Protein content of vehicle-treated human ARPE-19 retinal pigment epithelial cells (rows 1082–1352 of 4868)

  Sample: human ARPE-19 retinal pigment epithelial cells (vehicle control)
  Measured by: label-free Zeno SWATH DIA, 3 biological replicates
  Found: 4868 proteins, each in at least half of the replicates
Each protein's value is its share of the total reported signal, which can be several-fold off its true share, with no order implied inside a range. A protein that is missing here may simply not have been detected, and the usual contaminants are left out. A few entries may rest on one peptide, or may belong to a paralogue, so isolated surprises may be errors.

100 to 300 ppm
gene	description
ACAT1	Acetyl-CoA acetyltransferase, mitochondrial
ACO2	Aconitate hydratase, mitochondrial
ACSL4	Long-chain-fatty-acid--CoA ligase 4
ADPRS	ADP-ribosylhydrolase ARH3
ADSS2	Adenylosuccinate synthetase isozyme 2
AHCYL1	S-adenosylhomocysteine hydrolase-like protein 1
AIP	AH receptor-interacting protein
ALDH3A2	Aldehyde dehydrogenase family 3 member A2
ANP32E	Acidic leucine-rich nuclear phosphoprotein 32 family member E
AP1M2	AP-1 complex subunit mu-2
AP2A2	AP-2 complex subunit alpha-2
ARHGEF1	Rho guanine nucleotide exchange factor 1
ARSA	Arylsulfatase A
ATOX1	Copper transport protein ATOX1
ATP1B3	Sodium/potassium-transporting ATPase subunit beta-3
ATP6V0D1	V-type proton ATPase subunit d 1
ATP6V1G1	V-type proton ATPase subunit G 1
BAZ1A	Bromodomain adjacent to zinc finger domain protein 1A
BDH2	Dehydrogenase/reductase SDR family member 6
C1QBP	Complement component 1 Q subcomponent-binding protein, mitochondrial
CASK	Peripheral plasma membrane protein CASK
CAST	Calpastatin
CD2AP	CD2-associated protein
CHORDC1	Cysteine and histidine-rich domain-containing protein 1
CMBL	Carboxymethylenebutenolidase homolog
CNPY2	Protein canopy homolog 2
COPZ1	Coatomer subunit zeta-1
COX5A	Cytochrome c oxidase subunit 5A, mitochondrial
CPPED1	Serine/threonine-protein phosphatase CPPED1
CRYZ	Quinone oxidoreductase
CSDE1	Cold shock domain-containing protein E1
CTNND1	Catenin delta-1
CYB5R1	NADH-cytochrome b5 reductase 1
CYC1	Cytochrome c1, heme protein, mitochondrial
CYFIP1	Cytoplasmic FMR1-interacting protein 1
CZIB	CXXC motif containing zinc binding protein
DCTN3	Dynactin subunit 3
DDX46	Probable ATP-dependent RNA helicase DDX46
DENR	Density-regulated protein
DGKA	Diacylglycerol kinase alpha
DLD	Dihydrolipoyl dehydrogenase, mitochondrial
DLG1	Disks large homolog 1
DNAJA2	DnaJ homolog subfamily A member 2
DPP3	Dipeptidyl peptidase 3
DSP	Desmoplakin
DUSP3	Dual specificity protein phosphatase 3
DYNC1I2	Cytoplasmic dynein 1 intermediate chain 2
DYNC1LI2	Cytoplasmic dynein 1 light intermediate chain 2
EEA1	Early endosome antigen 1
EHD4	EH domain-containing protein 4
EIF1AX	Eukaryotic translation initiation factor 1A, X-chromosomal
EIF2B5	Translation initiation factor eIF2B subunit epsilon
EIF3G	Eukaryotic translation initiation factor 3 subunit G
EIF3H	Eukaryotic translation initiation factor 3 subunit H
EIF4G2	Eukaryotic translation initiation factor 4 gamma 2
ENAH	Protein enabled homolog
EPB41L2	Band 4.1-like protein 2
EPHB4	Ephrin type-B receptor 4
ERP44	Endoplasmic reticulum resident protein 44
ETHE1	Persulfide dioxygenase ETHE1, mitochondrial
F11R	Junctional adhesion molecule A
FAM177A1	Protein FAM177A1
FARSB	Phenylalanine--tRNA ligase beta subunit
FERMT1	Fermitin family homolog 1
FN1	Fibronectin
FXR2	RNA-binding protein FXR2
GCN1	Stalled ribosome sensor GCN1
GFPT1	Glutamine--fructose-6-phosphate aminotransferase [isomerizing] 1
GLG1	Golgi apparatus protein 1
GNG12	Guanine nucleotide-binding protein G(I)/G(S)/G(O) subunit gamma-12
GORASP2	Golgi reassembly-stacking protein 2
GPX1	Glutathione peroxidase 1
GSDME	Gasdermin-E
GSTK1	Glutathione S-transferase kappa 1
HDAC1	Histone deacetylase 1
HEMGN	Hemogen
HMGB3	High mobility group protein B3
HNRNPLL	Heterogeneous nuclear ribonucleoprotein L-like
HSPH1	Heat shock protein 105 kDa
IRGQ	Immunity-related GTPase family Q protein
KPNA1	Importin subunit alpha-5
KPNA3	Importin subunit alpha-4
KPNA6	Importin subunit alpha-7
LIMS2	LIM and senescent cell antigen-like-containing domain protein 2
LPP	Lipoma-preferred partner
LRPAP1	Alpha-2-macroglobulin receptor-associated protein
LSS	Lanosterol synthase
LYPLA1	Acyl-protein thioesterase 1
M6PR	Cation-dependent mannose-6-phosphate receptor
MAPK3	Mitogen-activated protein kinase 3
MAT2A	S-adenosylmethionine synthase isoform type-2
MCM3	DNA replication licensing factor MCM3
MOGS	Mannosyl-oligosaccharide glucosidase
MRPL12	Large ribosomal subunit protein bL12m
MTAP	S-methyl-5'-thioadenosine phosphorylase
NAA15	N-alpha-acetyltransferase 15, NatA auxiliary subunit
NAGK	N-acetyl-D-glucosamine kinase
NAPA	Alpha-soluble NSF attachment protein
NDRG1	Protein NDRG1
NDUFA12	NADH dehydrogenase [ubiquinone] 1 alpha subcomplex subunit 12
NDUFA4	Cytochrome c oxidase subunit NDUFA4
NDUFV2	NADH dehydrogenase [ubiquinone] flavoprotein 2, mitochondrial
NNT	NAD(P) transhydrogenase, mitochondrial
NOP56	Nucleolar protein 56
NSDHL	Sterol-4-alpha-carboxylate 3-dehydrogenase, decarboxylating
NSF	Vesicle-fusing ATPase
NSFL1C	NSFL1 cofactor p47
NUCB2	Nucleobindin-2
NUP93	Nuclear pore complex protein Nup93
OXSR1	Serine/threonine-protein kinase OSR1
PAK2	Serine/threonine-protein kinase PAK 2
PARP1	Poly [ADP-ribose] polymerase 1
PBDC1	Protein PBDC1
PDAP1	28 kDa heat- and acid-stable phosphoprotein
PDCD5	Programmed cell death protein 5
PGM2	Phosphopentomutase
PGM3	Phosphoacetylglucosamine mutase
PHF5A	PHD finger-like domain-containing protein 5A
PHLDB2	Pleckstrin homology-like domain family B member 2
PICALM	Phosphatidylinositol-binding clathrin assembly protein
PML	Protein PML
PNPO	Pyridoxine-5'-phosphate oxidase
PPID	Peptidyl-prolyl cis-trans isomerase D
PPP1R12A	Protein phosphatase 1 regulatory subunit 12A
PPP1R13L	RelA-associated inhibitor
PPP1R7	Protein phosphatase 1 regulatory subunit 7
PRAF2	PRA1 family protein 2
PREP	Prolyl endopeptidase
PRKCA	Protein kinase C alpha type
PRMT5	Protein arginine N-methyltransferase 5
PTGR1	Prostaglandin reductase 1
PTGS2	Prostaglandin G/H synthase 2
PUF60	Poly(U)-binding-splicing factor PUF60
PXN	Paxillin
QDPR	Dihydropteridine reductase
RAB21	Ras-related protein Rab-21
RAB8B	Ras-related protein Rab-8B
RAI14	Ankycorbin
RAP1GDS1	Rap1 GTPase-GDP dissociation stimulator 1
RBM3	RNA-binding protein 3
RIC8A	Chaperone Ric-8A
RO60	RNA-binding protein RO60
RPA3	Replication protein A 14 kDa subunit
RRM1	Ribonucleoside-diphosphate reductase large subunit
SCCPDH	Saccharopine dehydrogenase-like oxidoreductase
SEPTIN6	Septin-6
SF1	Splicing factor 1
SF3A3	Splicing factor 3A subunit 3
SLC25A4	ADP/ATP translocase 1
SLC35B2	Adenosine 3'-phospho 5'-phosphosulfate transporter 1
SLC4A2	Anion exchange protein 2
SNRPG	Small nuclear ribonucleoprotein G
SNX1	Sorting nexin-1
SNX27	Sorting nexin-27
SORT1	Sortilin
SPAST	Spastin
SPCS2	Signal peptidase complex subunit 2
SSB	Lupus La protein
SUMO1	Small ubiquitin-related modifier 1
SYNGR2	Synaptogyrin-2
SYNPO	Synaptopodin
TAPBP	Tapasin
TARDBP	TAR DNA-binding protein 43
TCEA1	Transcription elongation factor A protein 1
TFAM	Transcription factor A, mitochondrial
TFRC	Transferrin receptor protein 1
TJP1	Tight junction protein 1
TM9SF2	Transmembrane 9 superfamily member 2
TM9SF3	Transmembrane 9 superfamily member 3
TMEM205	Transmembrane protein 205
TMOD3	Tropomodulin-3
TMX1	Thioredoxin-related transmembrane protein 1
TOMM40	Mitochondrial import receptor subunit TOM40 homolog
TRIM25	E3 ubiquitin/ISG15 ligase TRIM25
UAP1	UDP-N-acetylhexosamine pyrophosphorylase
UBE2M	NEDD8-conjugating enzyme Ubc12
UBE2Z	Ubiquitin-conjugating enzyme E2 Z
UBFD1	Ubiquitin domain-containing protein UBFD1
UBL5	Ubiquitin-like protein 5
UPF1	Regulator of nonsense transcripts 1
VAPB	Vesicle-associated membrane protein-associated protein B/C
VARS1	Valine--tRNA ligase
VKORC1	Vitamin K epoxide reductase complex subunit 1
YKT6	Synaptobrevin homolog YKT6
ZNF207	BUB3-interacting and GLEBS motif-containing protein ZNF207

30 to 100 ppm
gene	description
ABCF1	ATP-binding cassette sub-family F member 1
ACAD9	Complex I assembly factor ACAD9, mitochondrial
ADK	Adenosine kinase
AIMP2	Aminoacyl tRNA synthase complex-interacting multifunctional protein 2
ALDH4A1	Delta-1-pyrroline-5-carboxylate dehydrogenase, mitochondrial
AP1G1	AP-1 complex subunit gamma-1
ATP5MK	ATP synthase F(0) complex subunit k, mitochondrial
ATP6V1H	V-type proton ATPase subunit H
BPNT1	3'(2'),5'-bisphosphate nucleotidase 1
CAND2	Cullin-associated NEDD8-dissociated protein 2
CCN1	CCN family member 1
CHMP2A	Charged multivesicular body protein 2a
CIRBP	Cold-inducible RNA-binding protein
CTNNB1	Catenin beta-1
CTSA	Lysosomal protective protein
CYRIB	CYFIP-related Rac1 interactor B
DAD1	Dolichyl-diphosphooligosaccharide--protein glycosyltransferase subunit DAD1
DBNL	Drebrin-like protein
DNM1L	Dynamin-1-like protein
DRAP1	Dr1-associated corepressor
EDC4	Enhancer of mRNA-decapping protein 4
EIF3M	Eukaryotic translation initiation factor 3 subunit M
EIF5	Eukaryotic translation initiation factor 5
ETFB	Electron transfer flavoprotein subunit beta
FAM120A	Constitutive coactivator of PPAR-gamma-like protein 1
FARSA	Phenylalanine--tRNA ligase alpha subunit
FUBP3	Far upstream element-binding protein 3
GALNT4	Polypeptide N-acetylgalactosaminyltransferase 4
GPX8	Probable glutathione peroxidase 8
GSR	Glutathione reductase, mitochondrial
GSS	Glutathione synthetase
GTF2I	General transcription factor II-I
HGS	Hepatocyte growth factor-regulated tyrosine kinase substrate
HMGCS1	Hydroxymethylglutaryl-CoA synthase, cytoplasmic
IGF2R	Cation-independent mannose-6-phosphate receptor
IMPA1	Inositol monophosphatase 1
INTS8	Integrator complex subunit 8
IPO9	Importin-9
JPT2	Jupiter microtubule associated homolog 2
KHDRBS3	KH domain-containing, RNA-binding, signal transduction-associated protein 3
KLC4	Kinesin light chain 4
LAMTOR3	Ragulator complex protein LAMTOR3
LBR	Delta(14)-sterol reductase LBR
LSM6	U6 snRNA-associated Sm-like protein LSm6
LYPLA2	Acyl-protein thioesterase 2
MANF	Mesencephalic astrocyte-derived neurotrophic factor
MAP1S	Microtubule-associated protein 1S
MAPK14	Mitogen-activated protein kinase 14
NAA11	N-alpha-acetyltransferase 11
NDUFA13	NADH dehydrogenase [ubiquinone] 1 alpha subcomplex subunit 13
NDUFA9	NADH dehydrogenase [ubiquinone] 1 alpha subcomplex subunit 9, mitochondrial
NECAP2	Adaptin ear-binding coat-associated protein 2
NMT1	Glycylpeptide N-tetradecanoyltransferase 1
NOP58	Nucleolar protein 58
NUP210	Nuclear pore membrane glycoprotein 210
OCIAD1	OCIA domain-containing protein 1
PABPC4	Polyadenylate-binding protein 4
PGP	Glycerol-3-phosphate phosphatase
PIN1	Peptidyl-prolyl cis-trans isomerase NIMA-interacting 1
PITPNA	Phosphatidylinositol transfer protein alpha isoform
PKLR	Pyruvate kinase PKLR
PLD3	5'-3' exonuclease PLD3
PLOD3	Multifunctional procollagen lysine hydroxylase and glycosyltransferase LH3
PPA2	Inorganic pyrophosphatase 2, mitochondrial
RAP2C	Ras-related protein Rap-2c
RBM14	RNA-binding protein 14
RBPMS	RNA-binding protein with multiple splicing
RPA2	Replication protein A 32 kDa subunit
SDHB	Succinate dehydrogenase [ubiquinone] iron-sulfur subunit, mitochondrial
SEC24D	Protein transport protein Sec24D
SERPINE1	Plasminogen activator inhibitor 1
SLC25A13	Electrogenic aspartate/glutamate antiporter SLC25A13, mitochondrial
SLIRP	SRA stem-loop-interacting RNA-binding protein, mitochondrial
SNX2	Sorting nexin-2
SRRT	Serrate RNA effector molecule homolog
STAT3	Signal transducer and activator of transcription 3
TBCB	Tubulin-folding cofactor B
THRAP3	Thyroid hormone receptor-associated protein 3
THYN1	Thymocyte nuclear protein 1
TMED2	Transmembrane emp24 domain-containing protein 2
TMEM123	Porimin
TRAPPC3	Trafficking protein particle complex subunit 3
TRMT112	Multifunctional methyltransferase subunit TRM112-like protein
UBQLN4	Ubiquilin-4
VASP	Vasodilator-stimulated phosphoprotein
VTA1	Vacuolar protein sorting-associated protein VTA1 homolog